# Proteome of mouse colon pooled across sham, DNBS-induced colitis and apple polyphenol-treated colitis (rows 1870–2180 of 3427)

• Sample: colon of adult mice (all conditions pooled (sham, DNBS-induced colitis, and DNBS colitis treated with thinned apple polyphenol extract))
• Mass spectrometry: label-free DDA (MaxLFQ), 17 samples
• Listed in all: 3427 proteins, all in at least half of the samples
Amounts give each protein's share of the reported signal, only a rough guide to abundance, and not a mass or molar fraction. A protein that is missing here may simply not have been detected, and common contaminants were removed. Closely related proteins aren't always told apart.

| gene name | accession | protein | amount (ppm) |
| --- | --- | --- | --- |
| Carhsp1 | Q9CR86 | Calcium-regulated heat stable protein 1 | 28 |
| Aldh5a1 | Q8BWF0 | Succinate-semialdehyde dehydrogenase, mitochondrial | 28 |
| Ubtf | P25976 | Nucleolar transcription factor 1 | 28 |
| S100a6 | P14069 | Protein S100-A6 | 28 |
| Lrrfip1 | Q3UZ39 | Leucine-rich repeat flightless-interacting protein 1 | 28 |
| Xrn2 | Q9DBR1 | 5'-3' exoribonuclease 2 | 28 |
| Pgrmc2 | Q80UU9 | Membrane-associated progesterone receptor component 2 | 28 |
| Kpna6 | O35345 | Importin subunit alpha-7 | 28 |
| Rap1gds1 | E9Q912 | Rap1 GTPase-GDP dissociation stimulator 1 | 28 |
| Ssbp1 | Q9CYR0 | Single-stranded DNA-binding protein, mitochondrial | 28 |
| Tnks1bp1 | P58871 | 182 kDa tankyrase-1-binding protein | 28 |
| Uap1l1 | Q3TW96 | UDP-N-acetylhexosamine pyrophosphorylase-like protein 1 | 27 |
| Hrg | Q9ESB3 | Histidine-rich glycoprotein | 27 |
| Eif1ax | Q8BMJ3 | Eukaryotic translation initiation factor 1A, X-chromosomal | 27 |
| Lgmn | O89017 | Legumain | 27 |
| Orm1 | Q60590 | Alpha-1-acid glycoprotein 1 | 27 |
| Tsnax | Q9QZE7 | Translin-associated protein X | 27 |
| Mapk14 | P47811 | Mitogen-activated protein kinase 14 | 27 |
| Umps | P13439 | Uridine 5'-monophosphate synthase | 27 |
| Cds2 | Q99L43 | Phosphatidate cytidylyltransferase 2 | 27 |
| Man2b1 | O09159 | Lysosomal alpha-mannosidase | 27 |
| Ttc39a | A2ACP1 | Tetratricopeptide repeat protein 39A | 27 |
| Cpped1 | Q8BFS6 | Serine/threonine-protein phosphatase CPPED1 | 27 |
| Apoo | Q9DCZ4 | MICOS complex subunit Mic26 | 27 |
| Myg1 | Q9JK81 | MYG1 exonuclease | 27 |
| Rrm1 | P07742 | Ribonucleoside-diphosphate reductase large subunit | 27 |
| Rfk | Q8CFV9 | Riboflavin kinase | 27 |
| Nasp | Q99MD9 | Nuclear autoantigenic sperm protein | 27 |
| Slc44a1 | Q6X893 | Choline transporter-like protein 1 | 27 |
| Gipc2 | Q9Z2H7 | PDZ domain-containing protein GIPC2 | 27 |
| Tbl2 | Q9R099 | Transducin beta-like protein 2 | 27 |
| Pef1 | Q8BFY6 | Peflin | 27 |
| Cd47 | Q61735 | Leukocyte surface antigen CD47 | 27 |
| Pkp2 | Q9CQ73 | Plakophilin-2 | 27 |
| Cltb | Q6IRU5 | Clathrin light chain B | 27 |
| Igkv8-30 | A0A140T8M3 | Immunoglobulin kappa chain variable 8-30 | 27 |
| Rida | P52760 | 2-iminobutanoate/2-iminopropanoate deaminase | 27 |
| Scamp2 | Q9ERN0 | Secretory carrier-associated membrane protein 2 | 27 |
| Gusb | P12265 | Beta-glucuronidase | 27 |
| Selenof | Q9ERR7 | Selenoprotein F | 27 |
| Slc39a7 | Q31125 | Zinc transporter SLC39A7 | 27 |
| Ptrh2 | Q8R2Y8 | Peptidyl-tRNA hydrolase 2, mitochondrial | 27 |
| Sptlc2 | P97363 | Serine palmitoyltransferase 2 | 27 |
| Lrrc47 | Q505F5 | Leucine-rich repeat-containing protein 47 | 27 |
| Ndufb5 | Q9CQH3 | NADH dehydrogenase [ubiquinone] 1 beta subcomplex subunit 5, mitochondrial | 27 |
| Aldh1l2 | Q8K009 | Mitochondrial 10-formyltetrahydrofolate dehydrogenase | 27 |
| Rab5b | P61021 | Ras-related protein Rab-5B | 27 |
| Ncam1 | P13595 | Neural cell adhesion molecule 1 | 27 |
| Ifi30 | Q9ESY9 | Gamma-interferon-inducible lysosomal thiol reductase | 26 |
| Psat1 | Q99K85 | Phosphoserine aminotransferase | 26 |
| Hsd17b2 | P51658 | Estradiol 17-beta-dehydrogenase 2 | 26 |
| Rdh11 | Q9QYF1 | Retinol dehydrogenase 11 | 26 |
| Rbm8a | Q9CWZ3 | RNA-binding protein 8A | 26 |
| Mrps5 | Q99N87 | Small ribosomal subunit protein uS5m | 26 |
| Tbc1d15 | Q9CXF4 | TBC1 domain family member 15 | 26 |
| Tmem165 | P52875 | Putative divalent cation/proton antiporter TMEM165 | 26 |
| Cdipt | Q8VDP6 | CDP-diacylglycerol--inositol 3-phosphatidyltransferase | 26 |
| Npl | Q9DCJ9 | N-acetylneuraminate lyase | 26 |
| Strn4 | P58404 | Striatin-4 | 26 |
| Dera | Q91YP3 | Deoxyribose-phosphate aldolase | 26 |
| Tap1 | P21958 | Antigen peptide transporter 1 | 26 |
| Ifi47 | Q61635 | GTP-binding protein | 26 |
| Smu1 | Q3UKJ7 | WD40 repeat-containing protein SMU1 | 26 |
| Pnkp | Q9JLV6 | Bifunctional polynucleotide phosphatase/kinase | 26 |
| Dcxr | Q91X52 | L-xylulose reductase | 26 |
| Abcb1a | P21447 | ATP-dependent translocase ABCB1 | 26 |
| Ctsh | P49935 | Pro-cathepsin H | 26 |
| Tmem33 | Q9CR67 | Transmembrane protein 33 | 26 |
| Cd177 | Q8R2S8 | CD177 antigen | 26 |
| Gm1123 | Q1RME4 | CAR-like soluble protein | 26 |
| Plcg2 | Q8CIH5 | 1-phosphatidylinositol 4,5-bisphosphate phosphodiesterase gamma-2 | 26 |
| Appl1 | Q8K3H0 | DCC-interacting protein 13-alpha | 26 |
| Nedd8 | P29595 | Ubiquitin-like protein NEDD8 | 26 |
| Csnk1a1 | Q8BK63 | Casein kinase I isoform alpha | 26 |
| Tbcd | Q8BYA0 | Tubulin-specific chaperone D | 26 |
| Pon2 | Q62086 | Serum paraoxonase/arylesterase 2 | 26 |
| Atp1b3 | P97370 | Sodium/potassium-transporting ATPase subunit beta-3 | 26 |
| Tbca | P48428 | Tubulin-specific chaperone A | 26 |
| Plin4 | O88492 | Perilipin-4 | 25 |
| Vps26b | Q8C0E2 | Vacuolar protein sorting-associated protein 26B | 25 |
| Tap2 | P36371 | Antigen peptide transporter 2 | 25 |
| Smpd3 | Q9JJY3 | Sphingomyelin phosphodiesterase 3 | 25 |
| Mtrex | Q9CZU3 | Exosome RNA helicase MTR4 | 25 |
| Rad21 | Q61550 | Double-strand-break repair protein rad21 homolog | 25 |
| Elapor1 | A2AFS3 | Endosome/lysosome-associated apoptosis and autophagy regulator 1 | 25 |
| Ociad1 | Q9CRD0 | OCIA domain-containing protein 1 | 25 |
| Tcaf2 | Q921K8 | TRPM8 channel-associated factor 2 | 25 |
| Lrg1 | Q91XL1 | Leucine-rich HEV glycoprotein | 25 |
| St14 | P56677 | Suppressor of tumorigenicity 14 protein homolog | 25 |
| Apoe | P08226 | Apolipoprotein E | 25 |
| Macf1 | Q9QXZ0 | Microtubule-actin cross-linking factor 1, isoforms 1/2/3/4 | 25 |
| Golga2 | Q921M4 | Golgin subfamily A member 2 | 25 |
| Tstd1 | E9PY03 | Thiosulfate sulfurtransferase (rhodanese)-like domain containing 1 | 25 |
| Wdr77 | Q99J09 | Methylosome protein WDR77 | 25 |
| Clybl | Q8R4N0 | Citramalyl-CoA lyase, mitochondrial | 25 |
| Cog3 | Q8CI04 | Conserved oligomeric Golgi complex subunit 3 | 25 |
| Vps25 | Q9CQ80 | Vacuolar protein-sorting-associated protein 25 | 25 |
| Sec63 | Q8VHE0 | Translocation protein SEC63 homolog | 25 |
| Gtpbp1 | O08582 | GTP-binding protein 1 | 25 |
| Hdhd3 | Q9CYW4 | Haloacid dehalogenase-like hydrolase domain-containing protein 3 | 25 |
| Irgm1 | Q60766 | Immunity-related GTPase family M protein 1 | 25 |
| Atp6v0d1 | P51863 | V-type proton ATPase subunit d 1 | 25 |
| Urod | P70697 | Uroporphyrinogen decarboxylase | 25 |
| Npepl1 | Q6NSR8 | Probable aminopeptidase NPEPL1 | 25 |
| Gsta1/Gsta2 | P13745 | Glutathione S-transferase A1 | 24 |
| Cpsf6 | Q6NVF9 | Cleavage and polyadenylation specificity factor subunit 6 | 24 |
| Usp15 | Q8R5H1 | Ubiquitin carboxyl-terminal hydrolase 15 | 24 |
| Ncbp1 | Q3UYV9 | Nuclear cap-binding protein subunit 1 | 24 |
| Rps27l | Q6ZWY3 | Small ribosomal subunit protein eS27-like | 24 |
| Ppp2r5d | Q91V89 | Serine/threonine-protein phosphatase 2A 56 kDa regulatory subunit | 24 |
| Acsl5 | Q8JZR0 | Long-chain-fatty-acid--CoA ligase 5 | 24 |
| Lamtor3 | O88653 | Ragulator complex protein LAMTOR3 | 24 |
| Galk1 | Q9R0N0 | Galactokinase | 24 |
| Flot1 | O08917 | Flotillin-1 | 24 |
| Btf3l4 | Q9CQH7 | Transcription factor BTF3 homolog 4 | 24 |
| Stxbp1 | O08599 | Syntaxin-binding protein 1 | 24 |
| Xpo7 | Q9EPK7 | Exportin-7 | 24 |
| Polr2b | Q8CFI7 | DNA-directed RNA polymerase II subunit RPB2 | 24 |
| Rab8a | P55258 | Ras-related protein Rab-8A | 24 |
| Tspo | P50637 | Translocator protein | 24 |
| Atp6v0a1 | Q9Z1G4 | V-type proton ATPase 116 kDa subunit a 1 | 24 |
| Ptges2 | Q8BWM0 | Prostaglandin E synthase 2 | 24 |
| P01645 | P01645 | Ig kappa chain V-V region HP 93G7 | 24 |
| Lcn2 | P11672 | Neutrophil gelatinase-associated lipocalin | 24 |
| Pbxip1 | Q3TVI8 | Pre-B-cell leukemia transcription factor-interacting protein 1 | 24 |
| Fahd1 | Q8R0F8 | Oxaloacetate tautomerase FAHD1, mitochondrial | 24 |
| Cast | P51125 | Calpastatin | 24 |
| Cul2 | Q9D4H8 | Cullin-2 | 24 |
| Edc4 | Q3UJB9 | Enhancer of mRNA-decapping protein 4 | 24 |
| Pabpn1 | Q8CCS6 | Polyadenylate-binding protein 2 | 24 |
| Mvd | Q99JF5 | Diphosphomevalonate decarboxylase | 24 |
| Cd2ap | Q9JLQ0 | CD2-associated protein | 24 |
| Sec24a | Q3U2P1 | Protein transport protein Sec24A | 24 |
| Cog2 | Q921L5 | Conserved oligomeric Golgi complex subunit 2 | 24 |
| Cops5 | O35864 | COP9 signalosome complex subunit 5 | 24 |
| Dhrs7 | Q9CXR1 | Dehydrogenase/reductase SDR family member 7 | 24 |
| Ndufb3 | Q9CQZ6 | NADH dehydrogenase [ubiquinone] 1 beta subcomplex subunit 3 | 24 |
| Fetub | Q9QXC1 | Fetuin-B | 24 |
| Sh3glb1 | Q9JK48 | Endophilin-B1 | 24 |
| Atl2 | Q6PA06 | Atlastin-2 | 24 |
| Septin10 | Q8C650 | Septin-10 | 24 |
| Pigs | Q6PD26 | GPI-anchor transamidase component PIGS | 24 |
| Ncln | Q8VCM8 | BOS complex subunit NCLN | 24 |
| Csad | Q9DBE0 | Cysteine sulfinic acid decarboxylase | 24 |
| Rprd1b | Q9CSU0 | Regulation of nuclear pre-mRNA domain-containing protein 1B | 23 |
| Rdx | P26043 | Radixin | 23 |
| Dpep1 | P31428 | Dipeptidase 1 | 23 |
| Mbnl1 | Q9JKP5 | Muscleblind-like protein 1 | 23 |
| Rock1 | P70335 | Rho-associated protein kinase 1 | 23 |
| Agrn | A2ASQ1 | Agrin | 23 |
| Prg3 | Q9JL95 | Proteoglycan 3 | 23 |
| Mapk13 | Q9Z1B7 | Mitogen-activated protein kinase 13 | 23 |
| Arpin | Q9D0A3 | Arpin | 23 |
| Lancl1 | O89112 | Glutathione S-transferase LANCL1 | 23 |
| Qsox1 | Q8BND5 | Sulfhydryl oxidase 1 | 23 |
| Map1b | P14873 | Microtubule-associated protein 1B | 23 |
| Gba1 | P17439 | Lysosomal acid glucosylceramidase | 23 |
| Sigmar1 | O55242 | Sigma non-opioid intracellular receptor 1 | 23 |
| Pmpcb | Q9CXT8 | Mitochondrial-processing peptidase subunit beta | 23 |
| Cldn3 | Q9Z0G9 | Claudin-3 | 23 |
| Galk2 | Q68FH4 | N-acetylgalactosamine kinase | 23 |
| Cdc42bpb | Q7TT50 | Serine/threonine-protein kinase MRCK beta | 23 |
| Arhgef1 | Q61210 | Rho guanine nucleotide exchange factor 1 | 23 |
| Ccdc93 | Q7TQK5 | Coiled-coil domain-containing protein 93 | 23 |
| Gclc | P97494 | Glutamate--cysteine ligase catalytic subunit | 23 |
| Tpsb2 | P21845 | Tryptase beta-2 | 23 |
| Msrb3 | Q8BU85 | Methionine-R-sulfoxide reductase B3, mitochondrial | 23 |
| Casp7 | P97864 | Caspase-7 | 23 |
| Gcnt3 | Q5JCT0 | Beta-1,3-galactosyl-O-glycosyl-glycoprotein beta-1,6-N-acetylglucosaminyltransferase 3 | 23 |
| Chmp2a | Q9DB34 | Charged multivesicular body protein 2a | 23 |
| Pdk3 | Q922H2 | [Pyruvate dehydrogenase (acetyl-transferring)] kinase isozyme 3, mitochondrial | 23 |
| Eif2b1 | Q99LC8 | Translation initiation factor eIF2B subunit alpha | 23 |
| RTRAF | Q9CQE8 | RNA transcription, translation and transport factor protein | 23 |
| Rab35 | Q6PHN9 | Ras-related protein Rab-35 | 22 |
| Gsdmd | Q9D8T2 | Gasdermin-D | 22 |
| Entpd5 | Q9WUZ9 | Ectonucleoside triphosphate diphosphohydrolase 5 | 22 |
| Ahcyl1 | Q80SW1 | S-adenosylhomocysteine hydrolase-like protein 1 | 22 |
| Nploc4 | P60670 | Nuclear protein localization protein 4 homolog | 22 |
| Ccdc91 | Q9D8L5 | Coiled-coil domain-containing protein 91 | 22 |
| Ube2v2 | Q9D2M8 | Ubiquitin-conjugating enzyme E2 variant 2 | 22 |
| Slc4a7 | F8VQC9 | Anion exchange protein | 22 |
| Acp6 | Q8BP40 | Lysophosphatidic acid phosphatase type 6 | 22 |
| Igkv12-44 | A0A140T8M2 | Immunoglobulin kappa variable 12-44 | 22 |
| Golph3 | Q9CRA5 | Golgi phosphoprotein 3 | 22 |
| Camk2g | Q923T9 | Calcium/calmodulin-dependent protein kinase type II subunit gamma | 22 |
| Agl | F8VPN4 | Glycogen debranching enzyme | 22 |
| Ccl6 | P27784 | C-C motif chemokine 6 | 22 |
| Cr1l | Q64735 | Complement component receptor 1-like protein | 22 |
| Dnajb4 | Q9D832 | DnaJ homolog subfamily B member 4 | 22 |
| Cap2 | Q9CYT6 | Adenylyl cyclase-associated protein 2 | 22 |
| Abhd16a | Q9Z1Q2 | Phosphatidylserine lipase ABHD16A | 22 |
| Pnpt1 | Q8K1R3 | Polyribonucleotide nucleotidyltransferase 1, mitochondrial | 22 |
| Sycn | Q8VCK7 | Syncollin | 22 |
| Mgst2 | A2RST1 | Microsomal glutathione S-transferase 2 | 22 |
| Igkv3-2 | P01654 | Ig kappa chain V-III region PC 2880/PC 1229 | 22 |
| Ptgfrn | Q9WV91 | Prostaglandin F2 receptor negative regulator | 22 |
| Rab5a | Q9CQD1 | Ras-related protein Rab-5A | 22 |
| Dhfr | P00375 | Dihydrofolate reductase | 22 |
| Nup133 | Q8R0G9 | Nuclear pore complex protein Nup133 | 22 |
| Golga5 | Q9QYE6 | Golgin subfamily A member 5 | 22 |
| Kpna2 | P52293 | Importin subunit alpha-1 | 22 |
| Banf1 | O54962 | Barrier-to-autointegration factor | 22 |
| Jph2 | Q9ET78 | Junctophilin-2 | 22 |
| Oxsr1 | Q6P9R2 | Serine/threonine-protein kinase OSR1 | 22 |
| Rab25 | Q9WTL2 | Ras-related protein Rab-25 | 22 |
| Hmox2 | O70252 | Heme oxygenase 2 | 22 |
| Serhl | Q9EPB5 | Serine hydrolase-like protein | 22 |
| Gaa | P70699 | Lysosomal alpha-glucosidase | 22 |
| Camk1d | Q8BW96 | Calcium/calmodulin-dependent protein kinase type 1D | 21 |
| Hmbs | P22907 | Porphobilinogen deaminase | 21 |
| Micu2 | Q8CD10 | Calcium uptake protein 2, mitochondrial | 21 |
| Tor1aip1 | Q921T2 | Torsin-1A-interacting protein 1 | 21 |
| Hspb6 | Q5EBG6 | Heat shock protein beta-6 | 21 |
| Plgrkt | Q9D3P8 | Plasminogen receptor (KT) | 21 |
| Stom | P54116 | Stomatin | 21 |
| Dnajc11 | Q5U458 | DnaJ homolog subfamily C member 11 | 21 |
| Acyp1 | P56376 | Acylphosphatase-1 | 21 |
| Spint2 | Q9WU03 | Kunitz-type protease inhibitor 2 | 21 |
| Gsk3b | Q9WV60 | Glycogen synthase kinase-3 beta | 21 |
| Prmt5 | Q8CIG8 | Protein arginine N-methyltransferase 5 | 21 |
| Sh3bgrl2 | Q8BG73 | SH3 domain-binding glutamic acid-rich-like protein 2 | 21 |
| Mpc1 | P63030 | Mitochondrial pyruvate carrier 1 | 21 |
| Tmx3 | Q8BXZ1 | Protein disulfide-isomerase TMX3 | 21 |
| Aldh1a2 | Q62148 | Retinal dehydrogenase 2 | 21 |
| Gstz1 | Q9WVL0 | Maleylacetoacetate isomerase | 21 |
| Rsl1d1 | Q8BVY0 | Ribosomal L1 domain-containing protein 1 | 21 |
| Stx5 | Q8K1E0 | Syntaxin-5 | 21 |
| Abcb7 | Q61102 | Iron-sulfur clusters transporter ABCB7, mitochondrial | 21 |
| Lamp2 | P17047 | Lysosome-associated membrane glycoprotein 2 | 21 |
| Aldh4a1 | Q8CHT0 | Delta-1-pyrroline-5-carboxylate dehydrogenase, mitochondrial | 21 |
| Anxa8 | O35640 | Annexin A8 | 21 |
| Dhrs7b | Q99J47 | Dehydrogenase/reductase SDR family member 7B | 21 |
| Psmb9 | P28076 | Proteasome subunit beta type-9 | 21 |
| Snx9 | Q91VH2 | Sorting nexin-9 | 21 |
| Acin1 | Q9JIX8 | Apoptotic chromatin condensation inducer in the nucleus | 21 |
| Ampd3 | O08739 | AMP deaminase 3 | 21 |
| Sephs1 | Q8BH69 | Selenide, water dikinase 1 | 21 |
| Lsm2 | O35900 | U6 snRNA-associated Sm-like protein LSm2 | 21 |
| Trim25 | Q61510 | E3 ubiquitin/ISG15 ligase TRIM25 | 21 |
| Ggh | Q9Z0L8 | Gamma-glutamyl hydrolase | 20 |
| Mgat4c | Q9D306 | Alpha-1,3-mannosyl-glycoprotein 4-beta-N-acetylglucosaminyltransferase C | 20 |
| Inhca | Q9DBD0 | Inhibitor of carbonic anhydrase | 20 |
| Gopc | Q8BH60 | Golgi-associated PDZ and coiled-coil motif-containing protein | 20 |
| Zcchc8 | Q9CYA6 | Zinc finger CCHC domain-containing protein 8 | 20 |
| Skic2 | Q6NZR5 | Superkiller complex protein 2 | 20 |
| Fen1 | P39749 | Flap endonuclease 1 | 20 |
| Nhlrc2 | Q8BZW8 | NHL repeat-containing protein 2 | 20 |
| Tial1 | P70318 | Nucleolysin TIAR | 20 |
| Usp39 | Q3TIX9 | Ubiquitin carboxyl-terminal hydrolase 39 | 20 |
| Dhcr7 | O88455 | 7-dehydrocholesterol reductase | 20 |
| Lsm6 | P62313 | U6 snRNA-associated Sm-like protein LSm6 | 20 |
| Sgsm3 | Q8VCZ6 | Small G protein signaling modulator 3 | 20 |
| Drg1 | P32233 | Developmentally-regulated GTP-binding protein 1 | 20 |
| Ermp1 | Q3UVK0 | Endoplasmic reticulum metallopeptidase 1 | 20 |
| Dnajc8 | Q6NZB0 | DnaJ homolog subfamily C member 8 | 20 |
| Supt5h | O55201 | Transcription elongation factor SPT5 | 20 |
| Pds5a | Q6A026 | Sister chromatid cohesion protein PDS5 homolog A | 20 |
| Adipoq | Q60994 | Adiponectin | 20 |
| Prpsap2 | Q8R574 | Phosphoribosyl pyrophosphate synthase-associated protein 2 | 20 |
| Psmb10 | O35955 | Proteasome subunit beta type-10 | 20 |
| Arpc1a | Q9R0Q6 | Actin-related protein 2/3 complex subunit 1A | 20 |
| Ap2s1 | P62743 | AP-2 complex subunit sigma | 20 |
| Pla2g4a | P47713 | Cytosolic phospholipase A2 | 20 |
| Stxbp2 | Q64324 | Syntaxin-binding protein 2 | 20 |
| Flot2 | Q60634 | Flotillin-2 | 20 |
| Tax1bp3 | Q9DBG9 | Tax1-binding protein 3 | 20 |
| Rabac1 | Q9Z0S9 | Prenylated Rab acceptor protein 1 | 20 |
| Marcks | P26645 | Myristoylated alanine-rich C-kinase substrate | 20 |
| Lnpep | Q8C129 | Leucyl-cystinyl aminopeptidase | 20 |
| Cog7 | Q3UM29 | Conserved oligomeric Golgi complex subunit 7 | 20 |
| Chchd2 | Q9D1L0 | Coiled-coil-helix-coiled-coil-helix domain-containing protein 2 | 20 |
| Plekha6 | Q7TQG1 | Pleckstrin homology domain-containing family A member 6 | 20 |
| Dtna | Q9D2N4 | Dystrobrevin alpha | 20 |
| Cops7a | Q9CZ04 | COP9 signalosome complex subunit 7a | 20 |
| Fam20b | Q8VCS3 | Glycosaminoglycan xylosylkinase | 20 |
| Coq9 | Q8K1Z0 | Ubiquinone biosynthesis protein COQ9, mitochondrial | 20 |
| Rae1 | Q8C570 | mRNA export factor | 20 |
| Pfkm | P47857 | ATP-dependent 6-phosphofructokinase, muscle type | 20 |
| Map2k4 | P47809 | Dual specificity mitogen-activated protein kinase kinase 4 | 19 |
| Cygb | Q9CX80 | Cytoglobin | 19 |
| Taf15 | Q8BQ46 | TAF15 RNA polymerase II, TATA box binding protein (TBP)-associated factor | 19 |
| Otc | P11725 | Ornithine transcarbamylase, mitochondrial | 19 |
| Lsp1 | P19973 | Lymphocyte-specific protein 1 | 19 |
| Arfip2 | Q8K221 | Arfaptin-2 | 19 |
| Kpna3 | O35344 | Importin subunit alpha-4 | 19 |
| Atad1 | Q9D5T0 | Outer mitochondrial transmembrane helix translocase | 19 |
| Adam10 | O35598 | Disintegrin and metalloproteinase domain-containing protein 10 | 19 |
| Rnase4 | Q9JJH1 | Ribonuclease 4 | 19 |
| Syne2 | Q6ZWQ0 | Nesprin-2 | 19 |
| Gbe1 | Q9D6Y9 | 1,4-alpha-glucan-branching enzyme | 19 |
| Plrg1 | Q922V4 | Pleiotropic regulator 1 | 19 |
| Mtor | Q9JLN9 | Serine/threonine-protein kinase mTOR | 19 |
| Uba3 | Q8C878 | NEDD8-activating enzyme E1 catalytic subunit | 19 |
| Tbcb | Q9D1E6 | Tubulin-folding cofactor B | 19 |
| Fscn1 | Q61553 | Fascin | 19 |
| Comtd1 | Q8BIG7 | Catechol O-methyltransferase domain-containing protein 1 | 19 |
| Dnajc1 | Q61712 | DnaJ homolog subfamily C member 1 | 19 |
| Sdhd | Q9CXV1 | Succinate dehydrogenase [ubiquinone] cytochrome b small subunit, mitochondrial | 19 |
| Ptk7 | Q8BKG3 | Inactive tyrosine-protein kinase 7 | 19 |
| Phf5a | P83870 | PHD finger-like domain-containing protein 5A | 19 |
| Eci2 | Q9WUR2 | Enoyl-CoA delta isomerase 2 | 19 |
| Itgb3 | O54890 | Integrin beta-3 | 19 |
| Pde5a | Q8CG03 | cGMP-specific 3',5'-cyclic phosphodiesterase | 19 |
| Czib | Q8BHG2 | CXXC motif containing zinc binding protein | 19 |
| Thbs4 | Q9Z1T2 | Thrombospondin-4 | 19 |
| Gclm | O09172 | Glutamate--cysteine ligase regulatory subunit | 19 |
| Nagk | Q9QZ08 | N-acetyl-D-glucosamine kinase | 19 |
| Sgta | Q8BJU0 | Small glutamine-rich tetratricopeptide repeat-containing protein alpha | 19 |
| F11r | O88792 | Junctional adhesion molecule A | 19 |
| Clip1 | Q922J3 | CAP-Gly domain-containing linker protein 1 | 19 |
| Eif2b4 | Q61749 | Translation initiation factor eIF2B subunit delta | 19 |